Serum metabolites of mice mono-colonized with Citrobacter portucalensis

Germ-free adult male Swiss Webster mice were colonized with Citrobacter portucalensis, a facultatively anaerobic enterobacterium, and serum was collected nine days later. Metabolites were measured by reversed-phase LC-MS in negative ion mode against a library of authentic standards.

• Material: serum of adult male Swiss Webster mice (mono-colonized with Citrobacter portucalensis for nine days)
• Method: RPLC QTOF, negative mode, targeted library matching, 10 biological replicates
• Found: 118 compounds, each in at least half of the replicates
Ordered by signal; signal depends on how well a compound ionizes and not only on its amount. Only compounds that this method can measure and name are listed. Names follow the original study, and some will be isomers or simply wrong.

{"Name": "Palmitic acid", "Found in": "5/10"}
{"Name": "Linoleic acid", "Found in": "5/10"}
{"Name": "N-Acetyllysine", "Found in": "5/10"}
{"Name": "Malic acid", "Found in": "10/10"}
{"Name": "Lactic acid", "Found in": "5/10"}
{"Name": "Tryptophan", "Found in": "10/10"}
{"Name": "Citric acid or Isocitric acid", "Found in": "10/10"}
{"Name": "Leucine or Norleucine", "Found in": "5/10"}
{"Name": "Sebacic acid", "Found in": "10/10"}
{"Name": "Allo-isoleucine or Isoleucine", "Found in": "5/10"}
{"Name": "Phenylalanine", "Found in": "10/10"}
{"Name": "5-Aminopentanoic acid or Betaine", "Found in": "5/10"}
{"Name": "Fumaric acid or Maleic acid", "Found in": "10/10"}
{"Name": "Pentadecanoic acid", "Found in": "5/10"}
{"Name": "2-Oxoglutaric acid", "Found in": "10/10"}
{"Name": "Pyruvic acid", "Found in": "10/10"}
{"Name": "Tyrosine", "Found in": "5/10"}
{"Name": "Norvaline", "Found in": "5/10"}
{"Name": "Suberic acid", "Found in": "10/10"}
{"Name": "Taurine", "Found in": "10/10"}
{"Name": "Decanoic acid", "Found in": "10/10"}
{"Name": "Hydroxyglutaric acid or Citramalic acid", "Found in": "10/10"}
{"Name": "Indolelactic acid", "Found in": "10/10"}
{"Name": "Tricarballylic acid", "Found in": "5/10"}
{"Name": "Hexose", "Found in": "5/10"}
{"Name": "2,6-Dihydroxybenzoic acid", "Found in": "5/10"}
{"Name": "Proline", "Found in": "10/10"}
{"Name": "Isovalerylglycine", "Found in": "10/10"}
{"Name": "Octanoic acid", "Found in": "10/10"}
{"Name": "Hexanoylglycine", "Found in": "10/10"}
{"Name": "Uric acid", "Found in": "5/10"}
{"Name": "2-Aminoethylphosphonic acid", "Found in": "5/10"}
{"Name": "4-Methylvaleric acid", "Found in": "5/10"}
{"Name": "3-Hydroxyisovaleric acid", "Found in": "10/10"}
{"Name": "N-Acetylphenylalanine", "Found in": "5/10"}
{"Name": "Methyl beta-galactoside", "Found in": "5/10"}
{"Name": "Ascorbic acid or Glucuronolactone", "Found in": "5/10"}
{"Name": "Indolepyruvic acid", "Found in": "10/10"}
{"Name": "Hydroxyadipic acid or 3-Hydroxy-3-methylglutaric acid", "Found in": "10/10"}
{"Name": "Aconitic acid", "Found in": "5/10"}
{"Name": "3-(4-Hydroxyphenyl)pyruvic acid", "Found in": "10/10"}
{"Name": "Reichstein's substance S", "Found in": "5/10"}
{"Name": "3-Dehydroshikimic acid", "Found in": "10/10"}
{"Name": "Glycerol 2-phosphate", "Found in": "10/10"}
{"Name": "Methylmaleic acid or Itaconic acid", "Found in": "5/10"}
{"Name": "Methionine", "Found in": "5/10"}
{"Name": "4-Ethyloctanoic acid", "Found in": "5/10"}
{"Name": "N-Acetylleucine", "Found in": "5/10"}
{"Name": "Diacetyl", "Found in": "5/10"}
{"Name": "Uracil", "Found in": "5/10"}
{"Name": "Phenylacetylglycine", "Found in": "5/10"}
{"Name": "Ribose 5-phosphate", "Found in": "10/10"}
{"Name": "2-Hydroxybutyric acid or 3-Hydroxybutyric acid or 3-Hydroxyisobutyric acid", "Found in": "5/10"}
{"Name": "Chenodeoxycholic acid or Deoxycholic acid", "Found in": "5/10"}
{"Name": "4-Pyridoxic acid", "Found in": "10/10"}
{"Name": "Uridine", "Found in": "10/10"}
{"Name": "Retinoic acid", "Found in": "10/10"}
{"Name": "Galactaric acid or Saccharic acid", "Found in": "10/10"}
{"Name": "Pyroglutamic acid", "Found in": "10/10"}
{"Name": "Catechol", "Found in": "10/10"}
{"Name": "Corticosterone", "Found in": "5/10"}
{"Name": "3-Methylglutaconic acid", "Found in": "5/10"}
{"Name": "N-Acetyltryptophan", "Found in": "5/10"}
{"Name": "Kynurenic acid", "Found in": "10/10"}
{"Name": "Deoxyuridine monophosphate", "Found in": "5/10"}
{"Name": "Gluconic acid", "Found in": "5/10"}
{"Name": "2-Oxoadipic acid", "Found in": "10/10"}
{"Name": "Allantoin", "Found in": "5/10"}
{"Name": "N-Butyrylglycine", "Found in": "5/10"}
{"Name": "Pantothenic acid", "Found in": "5/10"}
{"Name": "Ornithine", "Found in": "5/10"}
{"Name": "Thymine", "Found in": "5/10"}
{"Name": "Glutamine", "Found in": "5/10"}
{"Name": "3-Nitrotyrosine", "Found in": "5/10"}
{"Name": "Allothreonine or Homoserine", "Found in": "5/10"}
{"Name": "N-Acetylmethionine", "Found in": "5/10"}
{"Name": "3,4-Dihydroxymandelic acid", "Found in": "5/10"}
{"Name": "Creatinine", "Found in": "5/10"}
{"Name": "Methyladipic acid or Pimelic acid", "Found in": "5/10"}
{"Name": "N-Formylmethionine", "Found in": "5/10"}
{"Name": "Glutamic acid", "Found in": "5/10"}
{"Name": "1,5-Anhydroglucitol", "Found in": "5/10"}
{"Name": "Ethylmalonic acid or Glutaric acid or Methylsuccinic acid", "Found in": "5/10"}
{"Name": "8-Hydroxyquinoline or Indole-3-carboxaldehyde", "Found in": "5/10"}
{"Name": "Tauroursodeoxycholic acid", "Found in": "10/10"}
{"Name": "Androsterone", "Found in": "5/10"}
{"Name": "2-Hydroxy-3-methylpentanoic acid or 2-Hydroxy-4-methylpentanoic acid", "Found in": "5/10"}
{"Name": "Taurochenodeoxycholic acid", "Found in": "10/10"}
{"Name": "2-Phosphoglyceric acid", "Found in": "5/10"}
{"Name": "Fructose 6-phosphate or Glucose 6-phosphate", "Found in": "5/10"}
{"Name": "N-Acetylaspartic acid", "Found in": "5/10"}
{"Name": "Hippuric acid", "Found in": "5/10"}
{"Name": "3-Phenyllactic acid", "Found in": "5/10"}
{"Name": "Histidine", "Found in": "5/10"}
{"Name": "N-Acetylglutamic acid", "Found in": "5/10"}
{"Name": "Nicotinamide", "Found in": "5/10"}
{"Name": "Methyl indole-3-acetate", "Found in": "5/10"}
{"Name": "Thymidine", "Found in": "5/10"}
{"Name": "Creatine", "Found in": "5/10"}
{"Name": "Arginine", "Found in": "5/10"}
{"Name": "Aspartic acid", "Found in": "5/10"}
{"Name": "Galactose 1-phosphate or Mannose 6-phosphate", "Found in": "5/10"}
{"Name": "Orotic acid", "Found in": "5/10"}
{"Name": "6-Phosphogluconic acid", "Found in": "5/10"}
{"Name": "Glyceric acid", "Found in": "5/10"}
{"Name": "Tiglylglycine", "Found in": "5/10"}
{"Name": "Aminoadipic acid or N-Methylglutamic acid", "Found in": "5/10"}
{"Name": "Octanoylglycine", "Found in": "5/10"}
{"Name": "Homovanillic acid sulfate", "Found in": "5/10"}
{"Name": "N-Acetylglucosamine", "Found in": "5/10"}
{"Name": "Deoxyuridine", "Found in": "5/10"}
{"Name": "Inosine", "Found in": "5/10"}
{"Name": "4-Aminobutyric acid", "Found in": "5/10"}
{"Name": "Aspartyl-phenylalanine", "Found in": "5/10"}
{"Name": "Cinnamoylglycine", "Found in": "5/10"}
{"Name": "2-Hydroxyhippuric acid", "Found in": "5/10"}
{"Name": "Guanosine", "Found in": "5/10"}
{"Name": "Taurolithocholic acid", "Found in": "5/10"}

Palmitic and linoleic acid lead, followed by N-acetyllysine, malate, lactate, tryptophan and citrate. Corticosterone, the main glucocorticoid in mice, is detected at low intensity. The ten samples exceed the three to eight mice per group reported for the study, so some are likely repeat measurements from the same animals.